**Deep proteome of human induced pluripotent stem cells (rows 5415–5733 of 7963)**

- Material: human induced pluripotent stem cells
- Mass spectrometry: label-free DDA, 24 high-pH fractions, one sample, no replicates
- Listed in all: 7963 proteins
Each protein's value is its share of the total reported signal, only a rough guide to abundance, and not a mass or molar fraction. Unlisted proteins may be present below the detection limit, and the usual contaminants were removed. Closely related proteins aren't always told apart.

- ZNF10, Zinc finger protein 10 [7.7 ppm]
- ZNF696, Zinc finger protein 696 [7.7 ppm]
- FCHO1, F-BAR domain only protein 1 [7.6 ppm]
- CD74, HLA class II histocompatibility antigen gamma chain [7.6 ppm]
- ERCC5, DNA excision repair protein ERCC-5 [7.6 ppm]
- MED20, Mediator of RNA polymerase II transcription subunit 20 [7.6 ppm]
- ZKSCAN4, Zinc finger protein with KRAB and SCAN domains 4 [7.6 ppm]
- MED29, Mediator of RNA polymerase II transcription subunit 29 [7.6 ppm]
- ZNF765, Zinc finger protein 765 [7.6 ppm]
- TCF7L2, Transcription factor 7-like 2 [7.6 ppm]
- ACADM [7.6 ppm]
- POLR2M, DNA-directed RNA polymerase II subunit GRINL1A [7.6 ppm]
- AP5S1, AP-5 complex subunit sigma-1 [7.6 ppm]
- TCP11L1, T-complex protein 11-like protein 1 [7.6 ppm]
- CLCN3, H(+)/Cl(-) exchange transporter 3 [7.6 ppm]
- ATG4C, Cysteine protease ATG4C [7.6 ppm]
- CELF2, CUGBP Elav-like family member 2 [7.6 ppm]
- TCIRG1, V-type proton ATPase 116 kDa subunit a 3 [7.6 ppm]
- VKORC1L1, Vitamin K epoxide reductase complex subunit 1-like protein 1 [7.6 ppm]
- TMEM135, Transmembrane protein 135 [7.6 ppm]
- RBM45, RNA-binding protein 45 [7.6 ppm]
- COL26A1, Collagen alpha-1(XXVI) chain [7.6 ppm]
- CORO2A, Coronin-2A [7.6 ppm]
- TERF2IP, Telomeric repeat-binding factor 2-interacting protein 1 [7.6 ppm]
- ETFDH, Electron transfer flavoprotein-ubiquinone oxidoreductase, mitochondrial [7.5 ppm]
- GNPTAB, N-acetylglucosamine-1-phosphotransferase subunits alpha/beta [7.5 ppm]
- PRKAB2, 5'-AMP-activated protein kinase subunit beta-2 [7.5 ppm]
- ERGIC2, Endoplasmic reticulum-Golgi intermediate compartment protein 2 [7.5 ppm]
- DHRS11, Dehydrogenase/reductase SDR family member 11 [7.5 ppm]
- NCBP3, Nuclear cap-binding protein subunit 3 [7.5 ppm]
- CARS2, Probable cysteine--tRNA ligase, mitochondrial [7.5 ppm]
- RHOG, Rho-related GTP-binding protein RhoG [7.5 ppm]
- HEMK2, Methyltransferase HEMK2 [7.5 ppm]
- TOMM22, Mitochondrial import receptor subunit TOM22 homolog [7.5 ppm]
- SARM1, NAD(+) hydrolase SARM1 [7.5 ppm]
- TXN2, Thioredoxin, mitochondrial [7.5 ppm]
- PICK1, PRKCA-binding protein [7.5 ppm]
- MIPOL1, Mirror-image polydactyly gene 1 protein [7.5 ppm]
- AP3M2, AP-3 complex subunit mu-2 [7.5 ppm]
- PAGR1, PAXIP1-associated glutamate-rich protein 1 [7.5 ppm]
- PQBP1, Polyglutamine-binding protein 1 [7.5 ppm]
- PARS2, Probable proline--tRNA ligase, mitochondrial [7.5 ppm]
- MTRF1L, Peptide chain release factor 1-like, mitochondrial [7.4 ppm]
- FANCF, Fanconi anemia group F protein [7.4 ppm]
- VLDLR, Very low-density lipoprotein receptor [7.4 ppm]
- REEP6, Receptor expression-enhancing protein 6 [7.4 ppm]
- VASN, Vasorin [7.4 ppm]
- PARP4, Protein mono-ADP-ribosyltransferase PARP4 [7.4 ppm]
- IRF6, Interferon regulatory factor 6 [7.4 ppm]
- EHD2, EH domain-containing protein 2 [7.4 ppm]
- CENPO, Centromere protein O [7.4 ppm]
- TRPC4AP, Short transient receptor potential channel 4-associated protein [7.4 ppm]
- HROB, Homologous recombination OB-fold protein [7.3 ppm]
- DHX35, Probable ATP-dependent RNA helicase DHX35 [7.3 ppm]
- ZDHHC5, Palmitoyltransferase ZDHHC5 [7.3 ppm]
- C2CD5, C2 domain-containing protein 5 [7.3 ppm]
- P4HTM, Transmembrane prolyl 4-hydroxylase [7.3 ppm]
- GGPS1, Geranylgeranyl pyrophosphate synthase [7.3 ppm]
- TRMU, Mitochondrial tRNA-specific 2-thiouridylase 1 [7.3 ppm]
- PGPEP1, Pyroglutamyl-peptidase 1 [7.3 ppm]
- RIPK2, Receptor-interacting serine/threonine-protein kinase 2 [7.3 ppm]
- COL18A1, Collagen alpha-1(XVIII) chain [7.3 ppm]
- E2F5, Transcription factor E2F5 [7.3 ppm]
- MCM8, DNA helicase MCM8 [7.3 ppm]
- CRYBG3, Very large A-kinase anchor protein [7.3 ppm]
- NPRL2, GATOR1 complex protein NPRL2 [7.3 ppm]
- ALKBH1, Nucleic acid dioxygenase ALKBH1 [7.3 ppm]
- RAB24, Ras-related protein Rab-24 [7.2 ppm]
- AFG1L, AFG1-like ATPase [7.2 ppm]
- ARHGAP23, Rho GTPase-activating protein 23 [7.2 ppm]
- WWOX, WW domain-containing oxidoreductase [7.2 ppm]
- ANKRD40, Ankyrin repeat domain-containing protein 40 [7.2 ppm]
- ABRAXAS1, BRCA1-A complex subunit Abraxas 1 [7.2 ppm]
- NSMAF, Protein FAN [7.2 ppm]
- VANGL1, Vang-like protein 1 [7.2 ppm]
- RABGGTA, Geranylgeranyl transferase type-2 subunit alpha [7.2 ppm]
- COQ4, Ubiquinone biosynthesis protein COQ4 homolog, mitochondrial [7.2 ppm]
- CEBPZOS, Protein CEBPZOS [7.2 ppm]
- CLPTM1, Putative lipid scramblase CLPTM1 [7.2 ppm]
- ALS2, Alsin [7.2 ppm]
- NLRX1, NLR family member X1 [7.2 ppm]
- ZNF250, Zinc finger protein 250 [7.2 ppm]
- HECTD3, E3 ubiquitin-protein ligase HECTD3 [7.2 ppm]
- PPP2R5C, Serine/threonine-protein phosphatase 2A 56 kDa regulatory subunit gamma isoform [7.1 ppm]
- DTL, Denticleless protein homolog [7.1 ppm]
- ANKMY2, Ankyrin repeat and MYND domain-containing protein 2 [7.1 ppm]
- SRRM1, Serine/arginine repetitive matrix protein 1 [7.1 ppm]
- RAB11FIP4, Rab11 family-interacting protein 4 [7.1 ppm]
- DMAC2, Distal membrane-arm assembly complex protein 2 [7.1 ppm]
- STOX2, Storkhead-box protein 2 [7.1 ppm]
- TBC1D1, TBC1 domain family member 1 [7.1 ppm]
- EGLN1, Egl nine homolog 1 [7.1 ppm]
- OBI1, ORC ubiquitin ligase 1 [7.1 ppm]
- METTL18, Histidine protein methyltransferase 1 homolog [7.1 ppm]
- KCNMB4, Calcium-activated potassium channel subunit beta-4 [7.1 ppm]
- PEF1, Peflin [7.1 ppm]
- RB1, Retinoblastoma-associated protein [7 ppm]
- FAM32A, Protein FAM32A [7 ppm]
- SEC14L1, SEC14-like protein 1 [7 ppm]
- CD109, CD109 antigen [7 ppm]
- PDK1, [Pyruvate dehydrogenase (acetyl-transferring)] kinase isozyme 1, mitochondrial [7 ppm]
- TRAPPC13, Trafficking protein particle complex subunit 13 [7 ppm]
- GALK2, N-acetylgalactosamine kinase [7 ppm]
- CFAP298, Cilia- and flagella-associated protein 298 [7 ppm]
- MTERF4, Transcription termination factor 4, mitochondrial [7 ppm]
- TTC21B, Tetratricopeptide repeat protein 21B [7 ppm]
- TRPT1, tRNA 2'-phosphotransferase 1 [7 ppm]
- BABAM2, BRISC and BRCA1-A complex member 2 [7 ppm]
- TGOLN2, Trans-Golgi network integral membrane protein 2 [7 ppm]
- IREB2, Iron-responsive element-binding protein 2 [7 ppm]
- DPM3, Dolichol-phosphate mannosyltransferase subunit 3 [6.9 ppm]
- TRAF5, TNF receptor-associated factor 5 [6.9 ppm]
- RESF1, Retroelement silencing factor 1 [6.9 ppm]
- MAN1A1, Mannosyl-oligosaccharide 1,2-alpha-mannosidase IA [6.9 ppm]
- ZMIZ2, Zinc finger MIZ domain-containing protein 2 [6.9 ppm]
- YRDC, Threonylcarbamoyl-AMP synthase [6.9 ppm]
- ATP5MK, ATP synthase F(0) complex subunit k, mitochondrial [6.9 ppm]
- BRSK2, Serine/threonine-protein kinase BRSK2 [6.9 ppm]
- MAGED1, Melanoma-associated antigen D1 [6.9 ppm]
- ANAPC10, Anaphase-promoting complex subunit 10 [6.9 ppm]
- CACUL1, CDK2-associated and cullin domain-containing protein 1 [6.9 ppm]
- SLC25A19, Mitochondrial thiamine pyrophosphate carrier [6.9 ppm]
- ERI1, 3'-5' exoribonuclease 1 [6.9 ppm]
- RAB12, Ras-related protein Rab-12 [6.9 ppm]
- SIPA1L3, Signal-induced proliferation-associated 1-like protein 3 [6.9 ppm]
- CYSTM1, Cysteine-rich and transmembrane domain-containing protein 1 [6.9 ppm]
- LDB1, LIM domain-binding protein 1 [6.9 ppm]
- LATS2, Serine/threonine-protein kinase LATS2 [6.9 ppm]
- CPAP, Centrosomal P4.1-associated protein [6.9 ppm]
- CCDC9, Coiled-coil domain-containing protein 9 [6.8 ppm]
- CETN2/CETN1, Centrin-2 [6.8 ppm]
- ZNF358, Zinc finger protein 358 [6.8 ppm]
- SUPT3H, Transcription initiation protein SPT3 homolog [6.8 ppm]
- NUMBL, Numb-like protein [6.8 ppm]
- RTF2, Replication termination factor 2 [6.8 ppm]
- LRR1, Leucine-rich repeat protein 1 [6.8 ppm]
- TSTD1, Thiosulfate:glutathione sulfurtransferase [6.8 ppm]
- HMGCR, 3-hydroxy-3-methylglutaryl-coenzyme A reductase [6.8 ppm]
- B4GALT3, Beta-1,4-galactosyltransferase 3 [6.8 ppm]
- MED6, Mediator of RNA polymerase II transcription subunit 6 [6.8 ppm]
- NINL, Ninein-like protein [6.8 ppm]
- AP5B1, AP-5 complex subunit beta-1 [6.8 ppm]
- DIPK1B, Divergent protein kinase domain 1B [6.8 ppm]
- ELAVL2/ELAVL4, ELAV-like protein 2 [6.8 ppm]
- VMA21, Vacuolar ATPase assembly integral membrane protein VMA21 [6.8 ppm]
- MON1B, Vacuolar fusion protein MON1 homolog B [6.8 ppm]
- GNAO1, Guanine nucleotide-binding protein G(o) subunit alpha [6.8 ppm]
- RIMS2, Regulating synaptic membrane exocytosis protein 2 [6.8 ppm]
- PTRH1, Peptidyl-tRNA hydrolase [6.8 ppm]
- B3GAT3, Galactosylgalactosylxylosylprotein 3-beta-glucuronosyltransferase 3 [6.8 ppm]
- GLT8D2, Glycosyltransferase 8 domain-containing protein 2 [6.8 ppm]
- NUF2, Kinetochore protein Nuf2 [6.8 ppm]
- MAOA, Amine oxidase [flavin-containing] A [6.8 ppm]
- IP6K1, Inositol hexakisphosphate kinase 1 [6.8 ppm]
- ZMYM1, Zinc finger MYM-type protein 1 [6.8 ppm]
- UHRF2, E3 ubiquitin-protein ligase UHRF2 [6.7 ppm]
- IFT81, Intraflagellar transport protein 81 homolog [6.7 ppm]
- SEC61A2, Protein transport protein Sec61 subunit alpha isoform 2 [6.7 ppm]
- VGF, Neurosecretory protein VGF [6.7 ppm]
- GTPBP3, 5-taurinomethyluridine-[tRNA] synthase subunit GTPB3, mitochondrial [6.7 ppm]
- CASTOR2, Cytosolic arginine sensor for mTORC1 subunit 2 [6.7 ppm]
- SLC30A9, Proton-coupled zinc antiporter SLC30A9, mitochondrial [6.7 ppm]
- DAB2IP, Disabled homolog 2-interacting protein [6.7 ppm]
- DOP1B, Protein DOP1B [6.7 ppm]
- BCAP29, B-cell receptor-associated protein 29 [6.7 ppm]
- GRIP1, Glutamate receptor-interacting protein 1 [6.7 ppm]
- CHST14, Carbohydrate sulfotransferase 14 [6.7 ppm]
- KLRG2, Killer cell lectin-like receptor subfamily G member 2 [6.7 ppm]
- SKIL, Ski-like protein [6.7 ppm]
- UBE2V2, Ubiquitin-conjugating enzyme E2 variant 2 [6.7 ppm]
- RPAIN, RPA-interacting protein [6.7 ppm]
- R3HDM1, R3H domain-containing protein 1 [6.7 ppm]
- TEC, Tyrosine-protein kinase Tec [6.7 ppm]
- ARHGAP42, Rho GTPase-activating protein 42 [6.7 ppm]
- IFT22, Intraflagellar transport protein 22 homolog [6.7 ppm]
- SLC25A15, Mitochondrial ornithine transporter 1 [6.6 ppm]
- CHN1, N-chimaerin [6.6 ppm]
- FNDC3B, Fibronectin type III domain-containing protein 3B [6.6 ppm]
- PLPP2, Phospholipid phosphatase 2 [6.6 ppm]
- ANKIB1, Ankyrin repeat and IBR domain-containing protein 1 [6.6 ppm]
- FAM111B, Serine protease FAM111B [6.6 ppm]
- RAP2B, Ras-related protein Rap-2b [6.6 ppm]
- KIF21B, Kinesin-like protein KIF21B [6.6 ppm]
- PIK3CB, Phosphatidylinositol 4,5-bisphosphate 3-kinase catalytic subunit beta isoform [6.6 ppm]
- ZBTB7B, Zinc finger and BTB domain-containing protein 7B [6.6 ppm]
- TMCO3, Transmembrane and coiled-coil domain-containing protein 3 [6.6 ppm]
- PM20D2, Xaa-Arg dipeptidase [6.6 ppm]
- SOX8, Transcription factor SOX-8 [6.6 ppm]
- PLEKHA6, Pleckstrin homology domain-containing family A member 6 [6.6 ppm]
- MED13, Mediator of RNA polymerase II transcription subunit 13 [6.6 ppm]
- KLF3/KLF12, Krueppel-like factor 3 [6.6 ppm]
- RFX5, DNA-binding protein RFX5 [6.6 ppm]
- TBP/TBPL2, TATA-box-binding protein [6.6 ppm]
- USP3, Ubiquitin carboxyl-terminal hydrolase 3 [6.6 ppm]
- PBX1, Pre-B-cell leukemia transcription factor 1 [6.6 ppm]
- NOCT, Nocturnin [6.6 ppm]
- NDUFV2, NADH dehydrogenase [ubiquinone] flavoprotein 2, mitochondrial [6.6 ppm]
- LENG8, Leukocyte receptor cluster member 8 [6.6 ppm]
- ZC4H2, Zinc finger C4H2 domain-containing protein [6.6 ppm]
- BMP2K, BMP-2-inducible protein kinase [6.5 ppm]
- KCT2, Keratinocyte-associated transmembrane protein 2 [6.5 ppm]
- PARD6G, Partitioning defective 6 homolog gamma [6.5 ppm]
- GHDC, GH3 domain-containing protein [6.5 ppm]
- KIF16B, Kinesin-like protein KIF16B [6.5 ppm]
- ZC3HAV1L, Zinc finger CCCH-type antiviral protein 1-like [6.5 ppm]
- SLC7A1, High affinity cationic amino acid transporter 1 [6.5 ppm]
- ERCC6, DNA excision repair protein ERCC-6 [6.5 ppm]
- MIS18A, Protein Mis18-alpha [6.5 ppm]
- DVL3, Segment polarity protein dishevelled homolog DVL-3 [6.5 ppm]
- MRTFB, Myocardin-related transcription factor B [6.5 ppm]
- TLK2, Serine/threonine-protein kinase tousled-like 2 [6.5 ppm]
- C6orf120, UPF0669 protein C6orf120 [6.5 ppm]
- SIL1, Nucleotide exchange factor SIL1 [6.5 ppm]
- FHIP2B, FHF complex subunit HOOK-interacting protein 2B [6.5 ppm]
- BRF1, Transcription factor IIIB 90 kDa subunit [6.5 ppm]
- TSPAN14, Tetraspanin-14 [6.5 ppm]
- PLPP1, Phospholipid phosphatase 1 [6.5 ppm]
- ANKRD16, Ankyrin repeat domain-containing protein 16 [6.5 ppm]
- AMOTL2, Angiomotin-like protein 2 [6.4 ppm]
- FBXW4, F-box/WD repeat-containing protein 4 [6.4 ppm]
- MRPL43, Large ribosomal subunit protein mL43 [6.4 ppm]
- TSSC4, U5 small nuclear ribonucleoprotein TSSC4 [6.4 ppm]
- USP6NL, USP6 N-terminal-like protein [6.4 ppm]
- NFKBIL1, NF-kappa-B inhibitor-like protein 1 [6.4 ppm]
- SFXN2, Sideroflexin-2 [6.4 ppm]
- IFT70A/IFT70B, Intraflagellar transport protein 70A [6.4 ppm]
- CENPU, Centromere protein U [6.4 ppm]
- GALT, Galactose-1-phosphate uridylyltransferase [6.4 ppm]
- RAP1GAP2, Rap1 GTPase-activating protein 2 [6.4 ppm]
- AXIN1, Axin-1 [6.4 ppm]
- RGS10, Regulator of G-protein signaling 10 [6.4 ppm]
- PROSER1, Proline and serine-rich protein 1 [6.4 ppm]
- SLC9A6, Sodium/hydrogen exchanger 6 [6.4 ppm]
- UNC119, Protein unc-119 homolog A [6.4 ppm]
- AMIGO3, Amphoterin-induced protein 3 [6.4 ppm]
- FOXP4, Forkhead box protein P4 [6.3 ppm]
- DNAAF10, Dynein axonemal assembly factor 10 [6.3 ppm]
- B3GNTL1, Queuosine-tRNA galactosyltransferase [6.3 ppm]
- NFKB1, Nuclear factor NF-kappa-B p105 subunit [6.3 ppm]
- RCN3, Reticulocalbin-3 [6.3 ppm]
- CLEC16A, Protein CLEC16A [6.3 ppm]
- SESTD1, SEC14 domain and spectrin repeat-containing protein 1 [6.3 ppm]
- IQCB1, IQ calmodulin-binding motif-containing protein 1 [6.3 ppm]
- CTNNA2, Catenin alpha-2 [6.3 ppm]
- HEPH, Hephaestin [6.3 ppm]
- ZNF184, Zinc finger protein 184 [6.3 ppm]
- MYO5B, Unconventional myosin-Vb [6.3 ppm]
- ITFG1, T-cell immunomodulatory protein [6.3 ppm]
- SMURF1, E3 ubiquitin-protein ligase SMURF1 [6.3 ppm]
- MAK16, Protein MAK16 homolog [6.3 ppm]
- TOM1L1, TOM1-like protein 1 [6.3 ppm]
- GPC2, Glypican-2 [6.3 ppm]
- TNKS, Poly [ADP-ribose] polymerase tankyrase-1 [6.3 ppm]
- UAP1L1, UDP-N-acetylhexosamine pyrophosphorylase-like protein 1 [6.3 ppm]
- RERE, Arginine-glutamic acid dipeptide repeats protein [6.3 ppm]
- COMMD5, COMM domain-containing protein 5 [6.3 ppm]
- USP1, Ubiquitin carboxyl-terminal hydrolase 1 [6.3 ppm]
- PHAF1, Phagosome assembly factor 1 [6.3 ppm]
- NEK4, Serine/threonine-protein kinase Nek4 [6.3 ppm]
- DOCK11, Dedicator of cytokinesis protein 11 [6.2 ppm]
- DHRS1, Dehydrogenase/reductase SDR family member 1 [6.2 ppm]
- RAB13, Ras-related protein Rab-13 [6.2 ppm]
- CTSL, Procathepsin L [6.2 ppm]
- TCEAL2, Transcription elongation factor A protein-like 2 [6.2 ppm]
- KANSL3, KAT8 regulatory NSL complex subunit 3 [6.2 ppm]
- IFT172, Intraflagellar transport protein 172 homolog [6.2 ppm]
- TROAP, Tastin [6.2 ppm]
- CFAP20, Cilia- and flagella-associated protein 20 [6.2 ppm]
- MORC3, MORC family CW-type zinc finger protein 3 [6.2 ppm]
- NDRG2, Protein NDRG2 [6.2 ppm]
- BTD, Biotinidase [6.2 ppm]
- ASNSD1, Asparagine synthetase domain-containing protein 1 [6.2 ppm]
- SCARB1, Scavenger receptor class B member 1 [6.2 ppm]
- MRPL10, Large ribosomal subunit protein uL10m [6.2 ppm]
- KANK1, KN motif and ankyrin repeat domain-containing protein 1 [6.2 ppm]
- NR2F6, Nuclear receptor subfamily 2 group F member 6 [6.2 ppm]
- ZNF670, Zinc finger protein 670 [6.2 ppm]
- RPS10-NUDT3, Small ribosomal subunit protein eS10 [6.2 ppm]
- CYP27A1, Sterol 26-hydroxylase, mitochondrial [6.2 ppm]
- TRAPPC9, Trafficking protein particle complex subunit 9 [6.2 ppm]
- ZBTB43, Zinc finger and BTB domain-containing protein 43 [6.2 ppm]
- MLXIP, MLX-interacting protein [6.2 ppm]
- CIC, Protein capicua homolog [6.2 ppm]
- TAP2, Antigen peptide transporter 2 [6.2 ppm]
- IFIT5, Interferon-induced protein with tetratricopeptide repeats 5 [6.1 ppm]
- PGGHG, Protein-glucosylgalactosylhydroxylysine glucosidase [6.1 ppm]
- POGLUT3, Protein O-glucosyltransferase 3 [6.1 ppm]
- CBLB, E3 ubiquitin-protein ligase CBL-B [6.1 ppm]
- METTL21A, Protein N-lysine methyltransferase METTL21A [6.1 ppm]
- ITPRIP, Inositol 1,4,5-trisphosphate receptor-interacting protein [6.1 ppm]
- ZFP62, Zinc finger protein 62 homolog [6.1 ppm]
- TRIM3, Tripartite motif-containing protein 3 [6.1 ppm]
- ZCCHC17, Zinc finger CCHC domain-containing protein 17 [6.1 ppm]
- PTER, N-acetyltaurine hydrolase [6.1 ppm]
- UBR3, E3 ubiquitin-protein ligase UBR3 [6.1 ppm]
- SNCB, Beta-synuclein [6.1 ppm]
- TICRR, Treslin [6.1 ppm]
- RASSF7, Ras association domain-containing protein 7 [6.1 ppm]
- GPSM1, G-protein-signaling modulator 1 [6.1 ppm]
- NDUFAF3, NADH dehydrogenase [ubiquinone] 1 alpha subcomplex assembly factor 3 [6.1 ppm]
- ERBIN, Erbin [6.1 ppm]
- ZFP37, Zinc finger protein 37 homolog [6.1 ppm]
- PLEKHM2, Pleckstrin homology domain-containing family M member 2 [6.1 ppm]
- CHUK, Inhibitor of nuclear factor kappa-B kinase subunit alpha [6.1 ppm]
- RAB19, Ras-related protein Rab-19 [6.1 ppm]
- MRPL28, Large ribosomal subunit protein bL28m [6.1 ppm]
- L3MBTL3, Lethal(3)malignant brain tumor-like protein 3 [6.1 ppm]
- RRAGA/RRAGB, Ras-related GTP-binding protein A [6.1 ppm]
- SYT2, Synaptotagmin-2 [6.1 ppm]
- NUS1, Dehydrodolichyl diphosphate synthase complex subunit NUS1 [6.1 ppm]
- DDX59, Probable ATP-dependent RNA helicase DDX59 [6.1 ppm]
- CTIF, CBP80/20-dependent translation initiation factor [6.1 ppm]
- S100A16, Protein S100-A16 [6.1 ppm]
- CPTP, Ceramide-1-phosphate transfer protein [6 ppm]
- FHIP1B, FHF complex subunit HOOK-interacting protein 1B [6 ppm]
- RUSF1, RUS family member 1 [6 ppm]
- REEP3, Receptor expression-enhancing protein 3 [6 ppm]
- RFWD3, E3 ubiquitin-protein ligase RFWD3 [6 ppm]
- FUT11, GDP-fucose protein O-fucosyltransferase 4 [6 ppm]